Homo sapiens NFE2L1 Endoplasmic reticulum membrane sensor NFE2L1

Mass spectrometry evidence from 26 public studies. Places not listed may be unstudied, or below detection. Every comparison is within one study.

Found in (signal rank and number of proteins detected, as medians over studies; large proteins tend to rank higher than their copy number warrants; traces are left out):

  SU.86.86 cells  no. 1800 of 7900 (1 study)
  HFFF-TERT fibroblasts (Homo sapiens with human cytomegalovirus)  no. 4500 of 7300 (1 study)
  induced pluripotent stem cells  no. 4800 of 7100 (1 study)
  U2OS cells  no. 5200 of 8000 (1 study)
  MD55A3 cells  no. 5400 of 7700 (1 study)
  HCT116 cells  no. 5800 of 8300 (1 study)

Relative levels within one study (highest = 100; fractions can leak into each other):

  Jurkat cells 100, DND-41 cells 71, TANOUE cells 70, A3 cells 69, down to NALM-6 cells 24
  SU.86.86 cells 100

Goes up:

  auxin-induced UPF1 depletion (12 h) vs DMSO — human HCT116 cells with auxin-inducible degron-tagged UPF1 — 1.7x (n=3)
  auxin-induced UPF1 depletion (15 h) vs DMSO — human HCT116 cells with auxin-inducible degron-tagged UPF1 — 1.5x (n=5)
  auxin-induced UPF1 depletion (18 h) vs DMSO — human HCT116 cells with auxin-inducible degron-tagged UPF1 — 1.6x (n=5)
  auxin-induced UPF1 depletion (24 h) vs DMSO — human HCT116 cells with auxin-inducible degron-tagged UPF1 — 1.7x (n=4)
  MG132 vs DMSO in cysteine-free medium — human HEK293T cells — 3.2x (n=4)
  MG132 (from 2 h after infection) vs no MG132, in vaccinia virus infection at 12 h — human HFFF-TERT fibroblasts — 4x (n=3)
  elesclomol with CuCl2 vs vehicle (DMSO) — human HT-1080 fibrosarcoma cells — 3x (n=3)
  RSL3 vs vehicle (DMSO) — human HT-1080 fibrosarcoma cells — 1.5x (n=3)
  8 uM Bortezomib (4 h) vs untreated, proliferative cells — human IMR90 lung fibroblasts — 3.2x (n=4)
  8 uM Bortezomib (4 h) vs untreated, senescent cells — human IMR90 lung fibroblasts — 2.8x (n=4)
  CDS2 knockout vs control sgRNA — human K562 leukemia cells — 2x (n=4)
  squamous cell carcinoma vs adenocarcinoma — early-stage non-small cell lung cancer tumours — 1.8x (n=32)
  large cell neuroendocrine carcinoma vs adenocarcinoma — early-stage non-small cell lung cancer tumours — 1.5x (n=10)
  100 nM carfilzomib (4 h) vs DMSO — human OPM2 multiple myeloma cells — 3x (n=3)
  3 nM carfilzomib (16 h) vs DMSO — human OPM2 multiple myeloma cells — 9.1x (n=3)
  5 uM brequinar (24 h) vs DMSO — human PaTu-8988T pancreatic cancer cells — 1.5x (n=3)
  compound T (48 h) vs DMSO — human PC3 cells — 2.3x (n=3)

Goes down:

  6 Gy irradiation (48 h) vs untreated, in PBRM1 knockout cells — human 1BR3-hTERT immortalized fibroblasts — 2.8x (n=2)
  gefitinib (48 h) vs untreated, both with control siRNA — human A431 epidermoid carcinoma cells — 1.4x (n=3)
  Torin vs DMSO — cultured human cells (FamC set) — 1.6x (n=4)
  embryoid bodies vs iPSCs — embryoid bodies differentiated from human hi12 iPSCs vs human hi12 induced pluripotent stem cells — 1.6x (n=3)
  embryoid body differentiation vs undifferentiated stem cells — embryoid bodies differentiated from human HS980 embryonic stem cells vs human HS980 embryonic stem cells — 1.5x (n=3)
  doxycycline-induced SPG7 E409Q vs uninduced (DMSO) — human HEK cells with inducible His-tagged SPG7 — 1.6x (n=5)
  abasic-modified miR-34a vs negative control siRNA — human HEK293T cells — 1.3x (n=5)
  IFNγ (250 U/ml, 48 h) vs untreated — human MD55A3 melanoma cells — quantified only in Untreated (n=2)
  IFN-γ (24 h) vs no IFN-γ, both with negative control siRNA — human NCI-H1944 lung adenocarcinoma cells — 1.3x (n=3)
  10 µM TBBPS vs DMSO (8 days) — in vitro differentiated human SGBS adipocytes — 1.5x (n=4)

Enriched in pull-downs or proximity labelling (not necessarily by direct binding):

  MAFG miniTurbo pull-down (DMSO) vs NLS-miniTurbo control — streptavidin pull-downs of biotinylated proteins from human HEK293T cells expressing miniTurbo fusions — quantified only in MAFG DMSO (n=2)

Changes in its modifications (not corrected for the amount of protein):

  K205 acetylation (Q14494): HDAC3 knockout with catalytically inactive HDAC3 vs wild type — human HAP1 cells — 2.7x higher (n=3)
  K205 acetylation (Q14494): KANSL2 knockout vs wild type — human JJN3 multiple myeloma cells — 2.6x higher (n=4)